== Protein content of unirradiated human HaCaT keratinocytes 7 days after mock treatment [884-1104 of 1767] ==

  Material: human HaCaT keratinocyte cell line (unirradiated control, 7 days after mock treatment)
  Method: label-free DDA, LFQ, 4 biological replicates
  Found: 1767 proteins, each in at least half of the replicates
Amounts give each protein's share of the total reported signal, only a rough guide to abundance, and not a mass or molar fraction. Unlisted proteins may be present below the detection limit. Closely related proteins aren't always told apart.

TXNL1 (Thioredoxin-like protein 1): 150 ppm; PXN (Paxillin): 150 ppm; CANX (Calnexin): 150 ppm, detected in 3 of 4; BCL2L13 (Bcl-2-like protein 13): 150 ppm; API5 (Apoptosis inhibitor 5): 150 ppm; RPRD1B (Regulation of nuclear pre-mRNA domain-containing protein 1B): 150 ppm; DLG1 (Disks large homolog 1): 150 ppm; ECH1 (Delta(3,5)-Delta(2,4)-dienoyl-CoA isomerase, mitochondrial): 150 ppm.
PTGES (Prostaglandin E synthase): 150 ppm, detected in 2 of 4; SF3B1 (Splicing factor 3B subunit 1): 150 ppm; CHCHD3 (MICOS complex subunit MIC19): 150 ppm; MCM7 (DNA replication licensing factor MCM7): 150 ppm; CYC1 (Cytochrome c1, heme protein, mitochondrial): 150 ppm, detected in 2 of 4; RPS6 (Small ribosomal subunit protein eS6): 150 ppm, detected in 2 of 4; SEPTIN10 (Septin-10): 150 ppm; PSMD12 (26S proteasome non-ATPase regulatory subunit 12): 150 ppm.
RPA2 (Replication protein A 32 kDa subunit): 150 ppm; SNRPA1 (U2 small nuclear ribonucleoprotein A'): 150 ppm; HPGD (15-hydroxyprostaglandin dehydrogenase [NAD(+)]): 150 ppm; ACLY (ATP-citrate synthase): 150 ppm; LMAN1 (Protein ERGIC-53): 150 ppm, detected in 3 of 4; PRPS2 (Ribose-phosphate pyrophosphokinase 2): 150 ppm; GNB1 (Guanine nucleotide-binding protein G(I)/G(S)/G(T) subunit beta-1): 150 ppm; TSNAX (Translin-associated protein X): 150 ppm, detected in 3 of 4.
GTF2I (General transcription factor II-I): 150 ppm; MAT2A (S-adenosylmethionine synthase isoform type-2): 150 ppm; DSC3 (Desmocollin-3): 150 ppm; ITGB1 (Integrin beta-1): 140 ppm; SF3B4 (Splicing factor 3B subunit 4): 140 ppm; EGFR (Epidermal growth factor receptor): 140 ppm; BTF3L4 (Transcription factor BTF3 homolog 4): 140 ppm; PFDN5 (Prefoldin subunit 5): 140 ppm.
LAP3 (Cytosol aminopeptidase): 140 ppm; EHD4 (EH domain-containing protein 4): 140 ppm; UBQLN1 (Ubiquilin-1): 140 ppm; HARS1 (Histidine--tRNA ligase, cytoplasmic): 140 ppm; ACIN1 (Apoptotic chromatin condensation inducer in the nucleus): 140 ppm; TRIP6 (Thyroid receptor-interacting protein 6): 140 ppm; EVPL (Envoplakin): 140 ppm; TSFM (Elongation factor Ts, mitochondrial): 140 ppm.
RPL31 (Large ribosomal subunit protein eL31): 140 ppm, detected in 2 of 4; CYB5A (Cytochrome b5): 140 ppm; SUPT16H (FACT complex subunit SPT16): 140 ppm; SEPTIN8 (Septin-8): 140 ppm, detected in 3 of 4; SUCLA2 (Succinate--CoA ligase [ADP-forming] subunit beta, mitochondrial): 140 ppm; ABHD14B (Putative protein-lysine deacylase ABHD14B): 140 ppm; AKR7A2 (Aflatoxin B1 aldehyde reductase member 2): 140 ppm; HCFC1 (Host cell factor 1): 140 ppm.
CRYZ (Quinone oxidoreductase): 140 ppm; RANGAP1 (Ran GTPase-activating protein 1): 140 ppm; KPNA4 (Importin subunit alpha-3): 140 ppm; NUDT5 (ADP-sugar pyrophosphatase): 140 ppm; DNPH1 (5-hydroxymethyl-dUMP N-hydrolase): 140 ppm; PPIF (Peptidyl-prolyl cis-trans isomerase F, mitochondrial): 140 ppm; USP7 (Ubiquitin carboxyl-terminal hydrolase 7): 140 ppm; TIMM9 (Mitochondrial import inner membrane translocase subunit Tim9): 140 ppm, detected in 3 of 4.
LAD1 (Ladinin-1): 140 ppm; PGM1 (Phosphoglucomutase-1): 140 ppm; HUWE1 (E3 ubiquitin-protein ligase HUWE1): 140 ppm; MAP2K2 (Dual specificity mitogen-activated protein kinase kinase 2): 140 ppm; PITPNA (Phosphatidylinositol transfer protein alpha isoform): 140 ppm; ESRP1 (Epithelial splicing regulatory protein 1): 140 ppm; LIN7C (Protein lin-7 homolog C): 140 ppm; PSMD7 (26S proteasome non-ATPase regulatory subunit 7): 140 ppm.
XRN2 (5'-3' exoribonuclease 2): 140 ppm; UGDH (UDP-glucose 6-dehydrogenase): 140 ppm; RAP1B/RAP1BL/RAP1A (Ras-related protein Rap-1b): 140 ppm, detected in 3 of 4; CLNS1A (Methylosome subunit pICln): 140 ppm, detected in 3 of 4; HIBCH (3-hydroxyisobutyryl-CoA hydrolase, mitochondrial): 140 ppm; PPP2R2A (Serine/threonine-protein phosphatase 2A 55 kDa regulatory subunit B alpha isoform): 140 ppm; HINT2 (Adenosine 5'-monophosphoramidase HINT2): 130 ppm; PRKDC (DNA-dependent protein kinase catalytic subunit): 130 ppm.
MGST3 (Glutathione S-transferase 3, mitochondrial): 130 ppm, detected in 3 of 4; PCNP (PEST proteolytic signal-containing nuclear protein): 130 ppm; GPRC5A (Retinoic acid-induced protein 3): 130 ppm; SQSTM1 (Sequestosome-1): 130 ppm; MBNL1 (Muscleblind-like protein 1): 130 ppm; DYNLRB1/DYNLRB2 (Dynein light chain roadblock-type 1): 130 ppm; HK1 (Hexokinase-1): 130 ppm; SLC25A24 (Mitochondrial adenyl nucleotide antiporter SLC25A24): 130 ppm.
ATP6V1H (V-type proton ATPase subunit H): 130 ppm, detected in 3 of 4; DPYSL2 (Dihydropyrimidinase-related protein 2): 130 ppm; NDUFB10 (NADH dehydrogenase [ubiquinone] 1 beta subcomplex subunit 10): 130 ppm; SARNP (SAP domain-containing ribonucleoprotein): 130 ppm; CLINT1 (Clathrin interactor 1): 130 ppm; NUDC (Nuclear migration protein nudC): 130 ppm; RTN4 (Reticulon-4): 130 ppm; IARS2 (Isoleucine--tRNA ligase, mitochondrial): 130 ppm.
AP2A1 (AP-2 complex subunit alpha-1): 130 ppm; MAP4 (Microtubule-associated protein 4): 130 ppm; QARS1 (Glutamine--tRNA ligase): 130 ppm; S100A13 (Protein S100-A13): 130 ppm; TMPO (Lamina-associated polypeptide 2, isoform alpha): 130 ppm; RARS1 (Arginine--tRNA ligase, cytoplasmic): 130 ppm; FAM120A (Constitutive coactivator of PPAR-gamma-like protein 1): 130 ppm; EIF4E (Eukaryotic translation initiation factor 4E): 130 ppm.
STRAP (Serine-threonine kinase receptor-associated protein): 130 ppm; PSPC1 (Paraspeckle component 1): 130 ppm; ACADM (Medium-chain specific acyl-CoA dehydrogenase, mitochondrial): 130 ppm; NDUFB4 (NADH dehydrogenase [ubiquinone] 1 beta subcomplex subunit 4): 130 ppm; RPL18A (Large ribosomal subunit protein eL20): 130 ppm, detected in 3 of 4; METAP1 (Methionine aminopeptidase 1): 130 ppm; GRHPR (Glyoxylate reductase/hydroxypyruvate reductase): 130 ppm; BSG (Basigin): 130 ppm.
NMT1 (Glycylpeptide N-tetradecanoyltransferase 1): 130 ppm; EPCAM (Epithelial cell adhesion molecule): 130 ppm; SKIC8 (Superkiller complex protein 8): 130 ppm; GIPC1 (PDZ domain-containing protein GIPC1): 130 ppm; TNFAIP2 (Tumor necrosis factor alpha-induced protein 2): 130 ppm; LUC7L2 (Putative RNA-binding protein Luc7-like 2): 130 ppm; PPP2CA (Serine/threonine-protein phosphatase 2A catalytic subunit alpha isoform): 130 ppm; OAT (Ornithine aminotransferase, mitochondrial): 130 ppm.
TLN1 (Talin-1): 130 ppm; DDX5 (Probable ATP-dependent RNA helicase DDX5): 130 ppm; AIFM1 (Apoptosis-inducing factor 1, mitochondrial): 120 ppm; SOX15 (Transcription factor SOX-15): 120 ppm; ALDH9A1 (4-trimethylaminobutyraldehyde dehydrogenase): 120 ppm; PSMC1 (26S proteasome regulatory subunit 4): 120 ppm; PPP1R7 (Protein phosphatase 1 regulatory subunit 7): 120 ppm; EIF3J (Eukaryotic translation initiation factor 3 subunit J): 120 ppm.
NUCB1 (Nucleobindin-1): 120 ppm; LSM8 (U6 snRNA-associated Sm-like protein LSm8): 120 ppm; PSMC2 (26S proteasome regulatory subunit 7): 120 ppm; COPS7A (COP9 signalosome complex subunit 7a): 120 ppm; FARSB (Phenylalanine--tRNA ligase beta subunit): 120 ppm; GNAQ (Guanine nucleotide-binding protein G(q) subunit alpha): 120 ppm, detected in 3 of 4; LRRC47 (Leucine-rich repeat-containing protein 47): 120 ppm; PSMD11 (26S proteasome non-ATPase regulatory subunit 11): 120 ppm.
RPN1 (Dolichyl-diphosphooligosaccharide--protein glycosyltransferase subunit 1): 120 ppm; PFKP (ATP-dependent 6-phosphofructokinase, platelet type): 120 ppm; FDPS (Farnesyl pyrophosphate synthase): 120 ppm; CNBP (CCHC-type zinc finger nucleic acid binding protein): 120 ppm, detected in 3 of 4; CAD (Multifunctional protein CAD): 120 ppm; IGF2BP3 (Insulin-like growth factor 2 mRNA-binding protein 3): 120 ppm; RAB7A (Ras-related protein Rab-7a): 120 ppm; ZYX (Zyxin): 120 ppm.
SAMD9 (Sterile alpha motif domain-containing protein 9): 120 ppm; MAPK1 (Mitogen-activated protein kinase 1): 120 ppm; SRRT (Serrate RNA effector molecule homolog): 120 ppm; TRA2A (Transformer-2 protein homolog alpha): 120 ppm, detected in 3 of 4; ETHE1 (Persulfide dioxygenase ETHE1, mitochondrial): 120 ppm; NDUFA13 (NADH dehydrogenase [ubiquinone] 1 alpha subcomplex subunit 13): 120 ppm; GSPT1 (Eukaryotic peptide chain release factor GTP-binding subunit ERF3A): 120 ppm; TIMM13 (Mitochondrial import inner membrane translocase subunit Tim13): 120 ppm.
MCM2 (DNA replication licensing factor MCM2): 120 ppm; ERO1A (ERO1-like protein alpha): 120 ppm; EIF3E (Eukaryotic translation initiation factor 3 subunit E): 120 ppm; LRPPRC (Leucine-rich PPR motif-containing protein, mitochondrial): 120 ppm; MCM6 (DNA replication licensing factor MCM6): 120 ppm; GORASP2 (Golgi reassembly-stacking protein 2): 120 ppm; VDAC3 (Non-selective voltage-gated ion channel VDAC3): 120 ppm, detected in 2 of 4; PSMD5 (26S proteasome non-ATPase regulatory subunit 5): 120 ppm.
PDHB (Pyruvate dehydrogenase E1 component subunit beta, mitochondrial): 120 ppm; DCPS (m7GpppX diphosphatase): 120 ppm; PPA2 (Inorganic pyrophosphatase 2, mitochondrial): 120 ppm; NECTIN1 (Nectin-1): 120 ppm; HDAC1 (Histone deacetylase 1): 110 ppm; YARS1 (Tyrosine--tRNA ligase, cytoplasmic): 110 ppm; EIF2AK2 (Interferon-induced, double-stranded RNA-activated protein kinase): 110 ppm; SHMT1 (Serine hydroxymethyltransferase, cytosolic): 110 ppm.
PSMD3 (26S proteasome non-ATPase regulatory subunit 3): 110 ppm; NCBP1 (Nuclear cap-binding protein subunit 1): 110 ppm; FKBP2 (Peptidyl-prolyl cis-trans isomerase FKBP2): 110 ppm; SRSF9 (Serine/arginine-rich splicing factor 9): 110 ppm; SEPTIN11 (Septin-11): 110 ppm; NDUFA11 (NADH dehydrogenase [ubiquinone] 1 alpha subcomplex subunit 11): 110 ppm, detected in 3 of 4; GPX2 (Glutathione peroxidase 2): 110 ppm; PTGR1 (Prostaglandin reductase 1): 110 ppm.
DYNC1I2 (Cytoplasmic dynein 1 intermediate chain 2): 110 ppm; PFDN2 (Prefoldin subunit 2): 110 ppm; ADSS2 (Adenylosuccinate synthetase isozyme 2): 110 ppm; IMPDH2 (Inosine-5'-monophosphate dehydrogenase 2): 110 ppm; DDX46 (Probable ATP-dependent RNA helicase DDX46): 110 ppm; RPL35 (Large ribosomal subunit protein uL29): 110 ppm, detected in 2 of 4; MRPL46 (Large ribosomal subunit protein mL46): 110 ppm; ATP5MF (ATP synthase F(0) complex subunit f, mitochondrial): 110 ppm, detected in 3 of 4.
CDC37 (Hsp90 co-chaperone Cdc37): 110 ppm; TOMM40 (Mitochondrial import receptor subunit TOM40 homolog): 110 ppm, detected in 3 of 4; STT3A (Dolichyl-diphosphooligosaccharide--protein glycosyltransferase subunit STT3A): 110 ppm, detected in 2 of 4; NIBAN1 (Protein Niban 1): 110 ppm; MAT2B (Methionine adenosyltransferase 2 subunit beta): 110 ppm; SMC1A (Structural maintenance of chromosomes protein 1A): 110 ppm; SNRPA (U1 small nuclear ribonucleoprotein A): 110 ppm, detected in 3 of 4; ELOC (Elongin-C): 110 ppm.
RDX (Radixin): 110 ppm; TWF1 (Twinfilin-1): 110 ppm; NDUFS3 (NADH dehydrogenase [ubiquinone] iron-sulfur protein 3, mitochondrial): 110 ppm; CNN3 (Calponin-3): 110 ppm; SURF6 (Surfeit locus protein 6): 110 ppm; RPA1 (Replication protein A 70 kDa DNA-binding subunit): 110 ppm; SARS1 (Serine--tRNA ligase, cytoplasmic): 110 ppm; FAM98B (Protein FAM98B): 110 ppm.
CHORDC1 (Cysteine and histidine-rich domain-containing protein 1): 110 ppm; YAP1 (Transcriptional coactivator YAP1): 110 ppm; RMDN1 (Regulator of microtubule dynamics protein 1): 110 ppm; NCSTN (Nicastrin): 110 ppm; TOR1AIP1 (Torsin-1A-interacting protein 1): 110 ppm; FERMT1 (Fermitin family homolog 1): 110 ppm; ABRACL (Costars family protein ABRACL): 110 ppm, detected in 2 of 4; USP14 (Ubiquitin carboxyl-terminal hydrolase 14): 110 ppm.
DTX3L (E3 ubiquitin-protein ligase DTX3L): 110 ppm; CASK (Peripheral plasma membrane protein CASK): 110 ppm; TYMP (Thymidine phosphorylase): 110 ppm; NUP155 (Nuclear pore complex protein Nup155): 110 ppm; SRM (Spermidine synthase): 110 ppm; ALDH18A1 (Delta-1-pyrroline-5-carboxylate synthase): 110 ppm; PSMD10 (26S proteasome non-ATPase regulatory subunit 10): 110 ppm, detected in 3 of 4; SEC16A (Protein transport protein Sec16A): 110 ppm.
MCM5 (DNA replication licensing factor MCM5): 110 ppm; SBDS (Ribosome maturation protein SBDS): 110 ppm; ITGA3 (Integrin alpha-3): 110 ppm; CSTF2/CSTF2T (Cleavage stimulation factor subunit 2): 110 ppm; SNRNP40 (U5 small nuclear ribonucleoprotein 40 kDa protein): 110 ppm; IPO7 (Importin-7): 110 ppm; ZNF207 (BUB3-interacting and GLEBS motif-containing protein ZNF207): 100 ppm; PTPA (Serine/threonine-protein phosphatase 2A activator): 100 ppm.
COPS3 (COP9 signalosome complex subunit 3): 100 ppm; MCCC2 (Methylcrotonoyl-CoA carboxylase beta chain, mitochondrial): 100 ppm; HDHD5 (Haloacid dehalogenase-like hydrolase domain-containing 5): 100 ppm; DHX15 (ATP-dependent RNA helicase DHX15): 100 ppm; SMC3 (Structural maintenance of chromosomes protein 3): 100 ppm.